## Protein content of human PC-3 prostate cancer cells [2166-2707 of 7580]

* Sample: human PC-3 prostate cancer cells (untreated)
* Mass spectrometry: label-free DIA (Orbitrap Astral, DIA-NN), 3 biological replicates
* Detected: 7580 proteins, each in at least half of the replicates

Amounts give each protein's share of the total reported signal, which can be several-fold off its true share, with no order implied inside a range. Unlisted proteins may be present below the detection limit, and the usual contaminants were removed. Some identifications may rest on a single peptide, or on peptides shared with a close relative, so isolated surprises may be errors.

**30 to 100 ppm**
* ABCB7 – Iron-sulfur clusters transporter ABCB7, mitochondrial
* ABCF1 – ATP-binding cassette sub-family F member 1
* ABI1/ABI2 – Abl interactor 1
* ABI2 – Abl interactor 2
* ACAD9 – Complex I assembly factor ACAD9, mitochondrial
* ACADSB – Short/branched chain specific acyl-CoA dehydrogenase, mitochondrial
* ACAP2 – Arf-GAP with coiled-coil, ANK repeat and PH domain-containing protein 2
* ACO1 – Cytoplasmic aconitate hydratase
* ACOT13 – Acyl-coenzyme A thioesterase 13
* ADAM15 – Disintegrin and metalloproteinase domain-containing protein 15
* AGL – Glycogen debranching enzyme
* AHCYL1 – S-adenosylhomocysteine hydrolase-like protein 1
* AIDA – Axin interactor, dorsalization-associated protein
* AK6 – Adenylate kinase isoenzyme 6
* AKAP1 – A-kinase anchor protein 1, mitochondrial
* AKAP12 – A-kinase anchor protein 12
* AKR1A1 – Aldo-keto reductase family 1 member A1
* ALG8 – Dolichyl pyrophosphate Glc1Man9GlcNAc2 alpha-1,3-glucosyltransferase
* ALKBH2 – DNA oxidative demethylase ALKBH2
* AMPD2 – AMP deaminase 2
* AP1G1 – AP-1 complex subunit gamma-1
* AP2S1 – AP-2 complex subunit sigma
* AP3B1/AP3B2 – AP-3 complex subunit beta-1
* AP3M1 – AP-3 complex subunit mu-1
* APOE – Apolipoprotein E
* APPL1 – DCC-interacting protein 13-alpha
* AQR – RNA helicase aquarius
* ARAP1 – Arf-GAP with Rho-GAP domain, ANK repeat and PH domain-containing protein 1
* ARFGEF2 – Brefeldin A-inhibited guanine nucleotide-exchange protein 2
* ARHGAP17 – Rho GTPase-activating protein 17
* ARL2BP – ADP-ribosylation factor-like protein 2-binding protein
* ARMC1 – Armadillo repeat-containing protein 1
* ARMC6 – Armadillo repeat-containing protein 6
* ASB9 – Ankyrin repeat and SOCS box protein 9
* ATG7 – Ubiquitin-like modifier-activating enzyme ATG7
* ATL2 – Atlastin-2
* ATP13A1 – Endoplasmic reticulum transmembrane helix translocase
* ATP6V1C1 – V-type proton ATPase subunit C 1
* ATP6V1F – V-type proton ATPase subunit F
* ATPAF1 – ATP synthase mitochondrial F1 complex assembly factor 1
* BABAM2 – BRISC and BRCA1-A complex member 2
* BAZ1B – Tyrosine-protein kinase BAZ1B
* BCS1L – Mitochondrial chaperone BCS1
* BET1 – BET1 homolog
* BIN1 – Myc box-dependent-interacting protein 1
* BLMH – Bleomycin hydrolase
* BLOC1S4 – Biogenesis of lysosome-related organelles complex 1 subunit 4
* BMI1/PCGF2 – Polycomb complex protein BMI-1
* BMS1 – Ribosome biogenesis protein BMS1 homolog
* BOLA3 – BolA-like protein 3
* BRD4/BRD3 – Bromodomain-containing protein 4
* BRI3BP – BRI3-binding protein
* BSG – Basigin
* BUD23 – 18S rRNA (guanine-N(7))-methyltransferase
* BUD31 – Protein BUD31 homolog
* C1orf52 – UPF0690 protein C1orf52
* CACNA1E – Voltage-dependent R-type calcium channel subunit alpha-1E
* CARS2 – Probable cysteine--tRNA ligase, mitochondrial
* CAV1 – Caveolin-1
* CCDC43 – Coiled-coil domain-containing protein 43
* CCDC59 – Thyroid transcription factor 1-associated protein 26
* CCDC88A – Girdin
* CD109 – CD109 antigen
* CD2BP2 – CD2 antigen cytoplasmic tail-binding protein 2
* CD99 – CD99 antigen
* CDCP1 – CUB domain-containing protein 1
* CDK9 – Cyclin-dependent kinase 9
* CEP41 – Centrosomal protein of 41 kDa
* CEPT1 – Choline/ethanolaminephosphotransferase 1
* CFDP1 – Craniofacial development protein 1
* CHCHD1 – Small ribosomal subunit protein mS37
* CHCHD4 – Mitochondrial intermembrane space import and assembly protein 40
* CHCHD6 – MICOS complex subunit MIC25
* CHD4 – Chromodomain-helicase-DNA-binding protein 4
* CKS2 – Cyclin-dependent kinases regulatory subunit 2
* CLASP2 – CLIP-associating protein 2
* CLGN – Calmegin
* CLPX – ATP-dependent clpX-like chaperone, mitochondrial
* CMC2 – COX assembly mitochondrial protein 2 homolog
* CMSS1 – Protein CMSS1
* CNOT10 – CCR4-NOT transcription complex subunit 10
* CNOT3 – CCR4-NOT transcription complex subunit 3
* CNOT8 – CCR4-NOT transcription complex subunit 8
* CNPY4 – Protein canopy homolog 4
* COMMD3 – COMM domain-containing protein 3
* COMMD7 – COMM domain-containing protein 7
* CORO1B – Coronin-1B
* CPD – Carboxypeptidase D
* CPSF1 – Cleavage and polyadenylation specificity factor subunit 1
* CPSF3 – Cleavage and polyadenylation specificity factor subunit 3
* CREB1/ATF1 – Cyclic AMP-responsive element-binding protein 1
* CRYBG1 – Beta/gamma crystallin domain-containing protein 1
* CSNK1A1/CSNK1A1L – Casein kinase I isoform alpha
* CST3 – Cystatin-C
* CUL1 – Cullin-1
* CWF19L1 – CWF19-like protein 1
* CYB5R1 – NADH-cytochrome b5 reductase 1
* CYFIP1 – Cytoplasmic FMR1-interacting protein 1
* DBR1 – Lariat debranching enzyme
* DBT – Lipoamide acyltransferase component of branched-chain alpha-keto acid dehydrogenase complex, mitochondrial
* DCAF13 – DDB1- and CUL4-associated factor 13
* DCAF16 – DDB1- and CUL4-associated factor 16
* DCAKD – Dephospho-CoA kinase domain-containing protein
* DCP1A – mRNA-decapping enzyme 1A
* DCTN6 – Dynactin subunit 6
* DDI2 – Protein DDI1 homolog 2
* DDX41 – Probable ATP-dependent RNA helicase DDX41
* DDX47 – Probable ATP-dependent RNA helicase DDX47
* DDX50 – ATP-dependent RNA helicase DDX50
* DDX6 – Probable ATP-dependent RNA helicase DDX6
* DERPC – Decreased expression in renal and prostate cancer protein
* DHCR24 – Delta(24)-sterol reductase
* DIAPH2 – Protein diaphanous homolog 2
* DIMT1 – Dimethyladenosine transferase
* DKFZp686H16220 – Uncharacterized protein DKFZp686H16220
* DNAH11 – Dynein axonemal heavy chain 11
* DNAH8 – Dynein axonemal heavy chain 8
* DNAJB4 – DnaJ homolog subfamily B member 4
* DNAJC3 – DnaJ homolog subfamily C member 3
* DNTTIP1 – Deoxynucleotidyltransferase terminal-interacting protein 1
* DOCK7 – Dedicator of cytokinesis protein 7
* DOHH – Deoxyhypusine hydroxylase
* DPM3 – Dolichol-phosphate mannosyltransferase subunit 3
* DPP4 – Dipeptidyl peptidase 4
* DRG1 – Developmentally-regulated GTP-binding protein 1
* DTD1 – D-aminoacyl-tRNA deacylase 1
* DUS3L – tRNA-dihydrouridine(47) synthase [NAD(P)(+)]-like
* DVL2/DVL3 – Segment polarity protein dishevelled homolog DVL-2
* DYNC1LI2 – Cytoplasmic dynein 1 light intermediate chain 2
* DYNLRB1 – Dynein light chain roadblock-type 1
* ECD – Protein ecdysoneless homolog
* EDC3 – Enhancer of mRNA-decapping protein 3
* EEA1 – Early endosome antigen 1
* EFNB1 – Ephrin-B1
* EIF2B5 – Translation initiation factor eIF2B subunit epsilon
* EIF4EBP1 – Eukaryotic translation initiation factor 4E-binding protein 1
* EIPR1 – EARP and GARP complex-interacting protein 1
* ELAVL2 – ELAV-like protein 2
* ELP3 – Elongator complex protein 3
* EMC10 – ER membrane protein complex subunit 10
* EMG1 – Ribosomal RNA small subunit methyltransferase NEP1
* EPB41 – Protein 4.1
* EPB41L2 – Band 4.1-like protein 2
* EPS15L1 – Epidermal growth factor receptor substrate 15-like 1
* ERAL1 – GTPase Era, mitochondrial
* ERC1 – ELKS/Rab6-interacting/CAST family member 1
* ERCC6L – DNA excision repair protein ERCC-6-like
* ESF1 – ESF1 homolog
* EXOSC4 – Exosome complex component RRP41
* EXOSC8 – Exosome complex component RRP43
* FAM114A2 – Protein FAM114A2
* FAM120C – Constitutive coactivator of PPAR-gamma-like protein 2
* FHL2 – Four and a half LIM domains protein 2
* FKBP14 – Peptidyl-prolyl cis-trans isomerase FKBP14
* FKBP15 – FK506-binding protein 15
* FKBP5 – Peptidyl-prolyl cis-trans isomerase FKBP5
* FLAD1 – FAD synthase
* FOXK1 – Forkhead box protein K1
* FOXRED1 – FAD-dependent oxidoreductase domain-containing protein 1
* FUNDC2 – FUN14 domain-containing protein 2
* FXN – Frataxin, mitochondrial
* FYN/YES1/SRC – Tyrosine-protein kinase Fyn
* GADD45GIP1 – Large ribosomal subunit protein mL64
* GALK1 – Galactokinase
* GAPVD1 – GTPase-activating protein and VPS9 domain-containing protein 1
* GATAD2A – Transcriptional repressor p66-alpha
* GATAD2B – Transcriptional repressor p66-beta
* GATC – Glutamyl-tRNA(Gln) amidotransferase subunit C, mitochondrial
* GEMIN5 – Gem-associated protein 5
* GET4 – Golgi to ER traffic protein 4 homolog
* GFM1 – Elongation factor G, mitochondrial
* GJA1 – Gap junction alpha-1 protein
* GLG1 – Golgi apparatus protein 1
* GMDS – GDP-mannose 4,6 dehydratase
* GMPR2 – GMP reductase 2
* GNE – Bifunctional UDP-N-acetylglucosamine 2-epimerase/N-acetylmannosamine kinase
* GNPNAT1 – Glucosamine 6-phosphate N-acetyltransferase
* GOLGA3 – Golgin subfamily A member 3
* GOLIM4 – Golgi integral membrane protein 4
* GON7 – EKC/KEOPS complex subunit GON7
* GPRC5A – Retinoic acid-induced protein 3
* GRN – Progranulin
* GRPEL2 – GrpE protein homolog 2, mitochondrial
* GTF2E2 – Transcription initiation factor IIE subunit beta
* GTF3C5 – General transcription factor 3C polypeptide 5
* HAGH – Hydroxyacylglutathione hydrolase, mitochondrial
* HARS2 – Histidine--tRNA ligase, mitochondrial
* HDAC2 – Histone deacetylase 2
* HDHD5 – Haloacid dehalogenase-like hydrolase domain-containing 5
* HEATR3 – HEAT repeat-containing protein 3
* HEBP2 – Heme-binding protein 2
* HECTD1 – E3 ubiquitin-protein ligase HECTD1
* HLA-A – HLA class I histocompatibility antigen, A alpha chain
* HLCS – Biotin--protein ligase
* HMBS – Porphobilinogen deaminase
* HMGCS1 – Hydroxymethylglutaryl-CoA synthase, cytoplasmic
* HNRNPLL – Heterogeneous nuclear ribonucleoprotein L-like
* HS2ST1 – Heparan sulfate 2-O-sulfotransferase 1
* HTRA2/HTRA3 – Serine protease HTRA2, mitochondrial
* IDE – Insulin-degrading enzyme
* IDH2 – Isocitrate dehydrogenase [NADP], mitochondrial
* IDI1 – Isopentenyl-diphosphate Delta-isomerase 1
* IGF2R – Cation-independent mannose-6-phosphate receptor
* IL13RA2 – Interleukin-13 receptor subunit alpha-2
* IMP3 – U3 small nucleolar ribonucleoprotein protein IMP3
* INTS14 – Integrator complex subunit 14
* INTS7 – Integrator complex subunit 7
* IRF2BP2 – Interferon regulatory factor 2-binding protein 2
* IRF3 – Interferon regulatory factor 3
* ITPR3 – Inositol 1,4,5-trisphosphate-gated calcium channel ITPR3
* JMJD6 – Bifunctional arginine demethylase and lysyl-hydroxylase JMJD6
* JUN – Transcription factor Jun
* JUNB – Transcription factor JunB
* KIF21A – Kinesin-like protein KIF21A
* KYAT3 – Kynurenine--oxoglutarate transaminase 3
* LAMB1 – Laminin subunit beta-1
* LAMTOR5 – Ragulator complex protein LAMTOR5
* LARP4 – La-related protein 4
* LARP7 – La-related protein 7
* LCLAT1 – Lysocardiolipin acyltransferase 1
* LCMT1 – Leucine carboxyl methyltransferase 1
* LDHAL6B – L-lactate dehydrogenase A-like 6B
* LIMA1 – LIM domain and actin-binding protein 1
* LNPEP – Leucyl-cystinyl aminopeptidase
* LPIN1 – Phosphatidate phosphatase LPIN1
* LRATD2 – Protein LRATD2
* LSM1 – U6 snRNA-associated Sm-like protein LSm1
* LUC7L – Putative RNA-binding protein Luc7-like 1
* LYPLAL1 – Lysophospholipase-like protein 1
* MAD2L1 – Mitotic spindle assembly checkpoint protein MAD2A
* MAGT1 – Dolichyl-diphosphooligosaccharide--protein glycosyltransferase subunit MAGT1
* MAIP1 – m-AAA protease-interacting protein 1, mitochondrial
* MAVS – Mitochondrial antiviral-signaling protein
* MAX – Protein max
* MBD3 – Methyl-CpG-binding domain protein 3
* MBP – Myelin basic protein
* MCAT – Malonyl-CoA-acyl carrier protein transacylase, mitochondrial
* MCCC1 – Methylcrotonoyl-CoA carboxylase subunit alpha, mitochondrial
* MCCC2 – Methylcrotonoyl-CoA carboxylase beta chain, mitochondrial
* MDN1 – Midasin
* MEAK7 – MTOR-associated protein MEAK7
* MED4 – Mediator of RNA polymerase II transcription subunit 4
* METAP1 – Methionine aminopeptidase 1
* METTL1 – tRNA (guanine-N(7)-)-methyltransferase
* MFAP1 – Microfibrillar-associated protein 1
* MGAT2 – Alpha-1,6-mannosyl-glycoprotein 2-beta-N-acetylglucosaminyltransferase
* MIA2 – Melanoma inhibitory activity protein 2
* MKKS – Alternative protein MKKS
* MKNK1 – MAP kinase-interacting serine/threonine-protein kinase 1
* MLKL – Mixed lineage kinase domain-like protein
* MMTAG2 – Multiple myeloma tumor-associated protein 2
* MOB4 – MOB-like protein phocein
* MRPL11 – Large ribosomal subunit protein uL11m
* MRPL16 – Large ribosomal subunit protein uL16m
* MRPL18 – Large ribosomal subunit protein uL18m
* MRPL2 – Large ribosomal subunit protein uL2m
* MRPL21 – Large ribosomal subunit protein bL21m
* MRPL28 – Large ribosomal subunit protein bL28m
* MRPL3 – Large ribosomal subunit protein uL3m
* MRPL39 – Large ribosomal subunit protein mL39
* MRPL42 – Large ribosomal subunit protein mL42
* MRPL55 – Large ribosomal subunit protein mL55
* MRPS10 – Small ribosomal subunit protein uS10m
* MRPS15 – Small ribosomal subunit protein uS15m
* MRPS24 – Small ribosomal subunit protein uS3m
* MRPS30 – Large ribosomal subunit protein mL65
* MT-ND4 – NADH-ubiquinone oxidoreductase chain 4
* MT-ND5 – NADH-ubiquinone oxidoreductase chain 5
* MTHFD1L – Monofunctional C1-tetrahydrofolate synthase, mitochondrial
* MTIF2 – Translation initiation factor IF-2, mitochondrial
* MTNAP1 – Mitochondrial nucleoid-associated protein 1
* MTOR – Serine/threonine-protein kinase mTOR
* MTPN – Myotrophin
* MVP – Major vault protein
* NAA25 – N-alpha-acetyltransferase 25, NatB auxiliary subunit
* NBN – Nibrin
* NCAPD2 – Condensin complex subunit 1
* NCAPG – Condensin complex subunit 3
* NDC1 – Nucleoporin NDC1
* NDUFC1 – NADH dehydrogenase [ubiquinone] 1 subunit C1, mitochondrial
* NHLRC2 – NHL repeat-containing protein 2
* NIF3L1 – NIF3-like protein 1
* NIPBL – Nipped-B-like protein
* NKRF – NF-kappa-B-repressing factor
* NMD3 – 60S ribosomal export protein NMD3
* NOL10 – Nucleolar protein 10
* NOL6 – Nucleolar protein 6
* NOMO3/NOMO1/NOMO2 – BOS complex subunit NOMO3
* NOP53 – Ribosome biogenesis protein NOP53
* NOSIP – Nitric oxide synthase-interacting protein
* NPC1 – NPC intracellular cholesterol transporter 1
* NPEPL1 – Probable aminopeptidase NPEPL1
* NRBF2 – Nuclear receptor-binding factor 2
* NSL1 – Kinetochore-associated protein NSL1 homolog
* NSUN4 – 5-cytosine rRNA methyltransferase NSUN4
* NSUN5 – 28S rRNA (cytosine-C(5))-methyltransferase
* NT5C – 5'(3')-deoxyribonucleotidase, cytosolic type
* NT5DC1 – 5'-nucleotidase domain-containing protein 1
* NTPCR – Cancer-related nucleoside-triphosphatase
* NUBPL – Iron-sulfur cluster transfer protein NUBPL
* NUCB2 – Nucleobindin-2
* NUDCD3 – NudC domain-containing protein 3
* NUDT2 – Bis(5'-nucleosyl)-tetraphosphatase [asymmetrical]
* NUDT4/NUDT4B – Diphosphoinositol polyphosphate phosphohydrolase 2
* NUMB – Protein numb homolog
* NUP160 – Nuclear pore complex protein Nup160
* NUP205 – Nuclear pore complex protein Nup205
* NUP58 – Nucleoporin p58/p45
* NXF1 – Nuclear RNA export factor 1
* OCIAD2 – OCIA domain-containing protein 2
* OCRL – Inositol polyphosphate 5-phosphatase OCRL
* OGFOD1 – Prolyl 3-hydroxylase OGFOD1
* OGFR – Opioid growth factor receptor
* OGT – UDP-N-acetylglucosamine--peptide N-acetylglucosaminyltransferase 110 kDa subunit
* OSBPL3 – Oxysterol-binding protein-related protein 3
* OSTF1 – Osteoclast-stimulating factor 1
* OTUD6B – Deubiquitinase OTUD6B
* PAK1IP1 – p21-activated protein kinase-interacting protein 1
* PALS2 – Protein PALS2
* PAXX – Protein PAXX
* PCK2 – Phosphoenolpyruvate carboxykinase [GTP], mitochondrial
* PDK1 – [Pyruvate dehydrogenase (acetyl-transferring)] kinase isozyme 1, mitochondrial
* PDK3 – [Pyruvate dehydrogenase (acetyl-transferring)] kinase isozyme 3, mitochondrial
* PDS5A – Sister chromatid cohesion protein PDS5 homolog A
* PDZD11 – PDZ domain-containing protein 11
* PEX14 – Peroxisomal membrane protein PEX14
* PFKL – ATP-dependent 6-phosphofructokinase, liver type
* PGM2 – Phosphopentomutase
* PGM3 – Phosphoacetylglucosamine mutase
* PHAX – Phosphorylated adapter RNA export protein
* PHF14 – PHD finger protein 14
* PHLDA2 – Pleckstrin homology-like domain family A member 2
* PHPT1 – 14 kDa phosphohistidine phosphatase
* PIH1D1 – PIH1 domain-containing protein 1
* PITHD1 – PITH domain-containing protein 1
* PLAA – Phospholipase A-2-activating protein
* PLCG1 – 1-phosphatidylinositol 4,5-bisphosphate phosphodiesterase gamma-1
* PLD3 – 5'-3' exonuclease PLD3
* PLEKHF2 – Pleckstrin homology domain-containing family F member 2
* PLOD2 – Procollagen-lysine,2-oxoglutarate 5-dioxygenase 2
* PLRG1 – Pleiotropic regulator 1
* PNKP – Bifunctional polynucleotide phosphatase/kinase
* PODXL – Podocalyxin
* POLD2 – DNA polymerase delta subunit 2
* POLR1D – DNA-directed RNA polymerases I and III subunit RPAC2
* POLR2L – DNA-directed RNA polymerases I, II, and III subunit RPABC5
* POP1 – Ribonucleases P/MRP protein subunit POP1
* PPM1B – Protein phosphatase 1B
* PPM1F – Protein phosphatase 1F
* PPP1R10 – Serine/threonine-protein phosphatase 1 regulatory subunit 10
* PPP1R18 – Phostensin
* PPP1R2 – Protein phosphatase inhibitor 2
* PPP1R8 – Nuclear inhibitor of protein phosphatase 1
* PPP2R5D – Serine/threonine-protein phosphatase 2A 56 kDa regulatory subunit delta isoform
* PPP2R5E – Serine/threonine-protein phosphatase 2A 56 kDa regulatory subunit epsilon isoform
* PPP6R3 – Serine/threonine-protein phosphatase 6 regulatory subunit 3
* PRCC – Proline-rich protein PRCC
* PRKAB1 – 5'-AMP-activated protein kinase subunit beta-1
* PROCR – Endothelial protein C receptor
* PRORP – Mitochondrial ribonuclease P catalytic subunit
* PRPSAP1 – Phosphoribosyl pyrophosphate synthase-associated protein 1
* PRRC2A – Protein PRRC2A
* PSME3IP1 – PSME3-interacting protein
* PTRHD1 – Putative peptidyl-tRNA hydrolase PTRHD1
* PUS1 – Pseudouridylate synthase 1 homolog
* PWP2 – Periodic tryptophan protein 2 homolog
* PYCR2 – Pyrroline-5-carboxylate reductase 2
* RAB22A – Ras-related protein Rab-22A
* RAB27B – Ras-related protein Rab-27B
* RAB35 – Ras-related protein Rab-35
* RABEP1 – Rab GTPase-binding effector protein 1
* RABGGTA – Geranylgeranyl transferase type-2 subunit alpha
* RABGGTB – Geranylgeranyl transferase type-2 subunit beta
* RABL3 – Rab-like protein 3
* RABL6 – Rab-like protein 6
* RAI14 – Ankycorbin
* RAP1GDS1 – Rap1 GTPase-GDP dissociation stimulator 1
* RBM12B – RNA-binding protein 12B
* RBM15 – RNA-binding protein 15
* RBM28 – RNA-binding protein 28
* RBMXL1 – RNA binding motif protein, X-linked-like-1
* RCOR1 – REST corepressor 1
* REEP4 – Receptor expression-enhancing protein 4
* REEP6 – Receptor expression-enhancing protein 6
* RETSAT – All-trans-retinol 13,14-reductase
* REXO4 – RNA exonuclease 4
* RFC1 – Replication factor C subunit 1
* RFC2 – Replication factor C subunit 2
* RHEB – GTP-binding protein Rheb
* RIC8A/RIC8B – Chaperone Ric-8A
* RIDA – 2-iminobutanoate/2-iminopropanoate deaminase
* RIOX1 – Ribosomal oxygenase 1
* RIOX2 – Ribosomal oxygenase 2
* RNASEH2A – Ribonuclease H2 subunit A
* RNF149 – E3 ubiquitin-protein ligase RNF149
* RNF31 – E3 ubiquitin-protein ligase RNF31
* RNMT – mRNA cap guanine-N(7) methyltransferase
* RNPEP – Aminopeptidase B
* RO60 – RNA-binding protein RO60
* ROR1 – Inactive tyrosine-protein kinase transmembrane receptor ROR1
* RPF1 – Ribosome production factor 1
* RPL39/RPL39P5 – Large ribosomal subunit protein eL39
* RPL7L1 – Ribosomal protein uL30-like
* RPP30 – Ribonuclease P protein subunit p30
* RPUSD2 – Pseudouridylate synthase RPUSD2
* RRP1 – Ribosomal RNA processing protein 1 homolog A
* RTCA – RNA 3'-terminal phosphate cyclase
* RWDD1 – RWD domain-containing protein 1
* SACM1L – Phosphatidylinositol-3-phosphatase SAC1
* SCAMP1 – Secretory carrier-associated membrane protein 1
* SCARB1 – Scavenger receptor class B member 1
* SCD – Stearoyl-CoA desaturase
* SCYL2 – SCY1-like protein 2
* SDC1 – Syndecan-1
* SDHD – Succinate dehydrogenase [ubiquinone] cytochrome b small subunit, mitochondrial
* SEC13 – Protein SEC13 homolog
* SEH1L – Nucleoporin SEH1
* SENP3 – Sentrin-specific protease 3
* SERPINB8 – Serpin B8
* SERPINE2 – Glia-derived nexin
* SGPL1 – Sphingosine-1-phosphate lyase 1
* SH3GLB2 – Endophilin-B2
* SHC1 – SHC-transforming protein 1
* SHQ1 – Protein SHQ1 homolog
* SIGMAR1 – Sigma non-opioid intracellular receptor 1
* SIPA1 – Signal-induced proliferation-associated protein 1
* SKIC3 – Superkiller complex protein 3
* SLC25A20 – Mitochondrial carnitine/acylcarnitine carrier protein
* SLC27A4 – Long-chain fatty acid transport protein 4
* SLC2A1 – Solute carrier family 2, facilitated glucose transporter member 1
* SLC30A1 – Proton-coupled zinc antiporter SLC30A1
* SLC35B2 – Adenosine 3'-phospho 5'-phosphosulfate transporter 1
* SLTM – SAFB-like transcription modulator
* SMARCB1 – SWI/SNF-related matrix-associated actin-dependent regulator of chromatin subfamily B member 1
* SMG8 – Nonsense-mediated mRNA decay factor SMG8
* SMIM20 – Small integral membrane protein 20
* SMNDC1 – Survival of motor neuron-related-splicing factor 30
* SMPDL3B – Acid sphingomyelinase-like phosphodiesterase 3b
* SNAP23 – Synaptosomal-associated protein 23
* SNAP29 – Synaptosomal-associated protein 29
* SNCA – Alpha-synuclein
* SNTB1 – Beta-1-syntrophin
* SON – Protein SON
* SORL1 – Sortilin-related receptor
* SPATS2L – Spermatogenesis associated serine rich 2 like
* SPCS3 – Signal peptidase complex subunit 3
* SQOR – Sulfide:quinone oxidoreductase, mitochondrial
* SRP19 – Signal recognition particle 19 kDa protein
* SSR3 – Translocon-associated protein subunit gamma
* STAU2 – Double-stranded RNA-binding protein Staufen homolog 2
* STIM1 – Stromal interaction molecule 1
* STK10 – Serine/threonine-protein kinase 10
* STX10 – Syntaxin-10
* STXBP2 – Syntaxin-binding protein 2
* STXBP4 – Syntaxin-binding protein 4
* SUOX – Sulfite oxidase, mitochondrial
* SUPT5H – Transcription elongation factor SPT5
* SUPT6H – Transcription elongation factor SPT6
* TACO1 – Translational activator of cytochrome c oxidase 1
* TBC1D17 – TBC1 domain family member 17
* TBC1D23 – TBC1 domain family member 23
* TBCD – Tubulin-specific chaperone D
* TFB1M – Dimethyladenosine transferase 1, mitochondrial
* TFIP11 – Tuftelin-interacting protein 11
* TGFB1 – Transforming growth factor beta-1 proprotein
* THEM6 – Protein THEM6
* THOC1 – THO complex subunit 1
* TIAL1 – Nucleolysin TIAR
* TLE5 – TLE family member 5
* TM9SF4 – Transmembrane 9 superfamily member 4
* TMED4 – Transmembrane emp24 domain-containing protein 4
* TMED7 – Transmembrane emp24 domain-containing protein 7
* TMEM11 – Transmembrane protein 11, mitochondrial
* TMEM126A – Transmembrane protein 126A
* TMEM263 – Transmembrane protein 263
* TMEM70 – Transmembrane protein 70, mitochondrial
* TMUB1 – Transmembrane and ubiquitin-like domain-containing protein 1
* TMX4 – Thioredoxin-related transmembrane protein 4
* TNIP1 – TNFAIP3-interacting protein 1
* TNKS1BP1 – 182 kDa tankyrase-1-binding protein
* TOLLIP – Toll-interacting protein
* TOR1AIP2 – Torsin-1A-interacting protein 2
* TP53BP1 – TP53-binding protein 1
* TP53RK – EKC/KEOPS complex subunit TP53RK
* TPP1 – Tripeptidyl-peptidase 1
* TPP2 – Tripeptidyl-peptidase 2
* TPRKB – EKC/KEOPS complex subunit TPRKB
* TRAM1 – Translocating chain-associated membrane protein 1
* TRAPPC4 – Trafficking protein particle complex subunit 4
* TRAPPC6B – Trafficking protein particle complex subunit 6B
* TRIM23 – E3 ubiquitin-protein ligase TRIM23
* TRIM9/TRIM67 – E3 ubiquitin-protein ligase TRIM9
* TRIQK – Triple QxxK/R motif-containing protein
* TRMT1 – tRNA (guanine(26)-N(2))-dimethyltransferase
* TRMT6 – tRNA (adenine(58)-N(1))-methyltransferase non-catalytic subunit TRM6
* TRMT61A – tRNA (adenine(58)-N(1))-methyltransferase catalytic subunit TRMT61A
* TRNT1 – CCA tRNA nucleotidyltransferase 1, mitochondrial
* TSC22D4 – TSC22 domain family protein 4
* TSG101 – Tumor susceptibility gene 101 protein
* TSPAN8 – Tetraspanin-8
* TSR1 – Pre-rRNA-processing protein TSR1 homolog
* TTC5 – Tetratricopeptide repeat protein 5
* TUBG1 – Tubulin gamma-1 chain
* TXLNA – Alpha-taxilin
* TXNL4A – Thioredoxin-like protein 4A
* UBAP2 – Ubiquitin-associated protein 2
* UBE2C – Ubiquitin-conjugating enzyme E2 C
* UBE2T – Ubiquitin-conjugating enzyme E2 T
* UBFD1 – Ubiquitin domain-containing protein UBFD1
* UBLCP1 – Ubiquitin-like domain-containing CTD phosphatase 1
* UBR5 – E3 ubiquitin-protein ligase UBR5
* UBR7 – Putative E3 ubiquitin-protein ligase UBR7
* UCKL1 – Uridine-cytidine kinase-like 1
* UHRF1 – E3 ubiquitin-protein ligase UHRF1
* UNC13B – Unc-13 homolog B
* UNC45A – Protein unc-45 homolog A
* USP15 – Ubiquitin carboxyl-terminal hydrolase 15
* USP36 – Ubiquitin carboxyl-terminal hydrolase 36
* UTP15 – U3 small nucleolar RNA-associated protein 15 homolog
* UTP20 – Small subunit processome component 20 homolog
* VAMP7 – Vesicle-associated membrane protein 7
* VIRMA – Protein virilizer homolog
* VPS13A – Intermembrane lipid transfer protein VPS13A
* VPS25 – Vacuolar protein-sorting-associated protein 25
* VPS33B – Vacuolar protein sorting-associated protein 33B
* WASHC3 – WASH complex subunit 3
* WASL – Actin nucleation-promoting factor WASL
* WDHD1 – WD repeat and HMG-box DNA-binding protein 1
* WDR33 – pre-mRNA 3' end processing protein WDR33
* WDR74 – WD repeat-containing protein 74
* WFS1 – Wolframin
* XPO5 – Exportin-5
* XPO7 – Exportin-7
* XXYLT1 – Xyloside xylosyltransferase 1
* YIPF5 – Protein YIPF5
* YTHDF3 – YTH domain-containing family protein 3
* ZC3HAV1 – Zinc finger CCCH-type antiviral protein 1
* ZNF346 – Zinc finger protein 346
* ZNF579 – Zinc finger protein 579
* ZNF622 – Cytoplasmic 60S subunit biogenesis factor ZNF622
* ZNF787 – Zinc finger protein 787
* ZW10 – Centromere/kinetochore protein zw10 homolog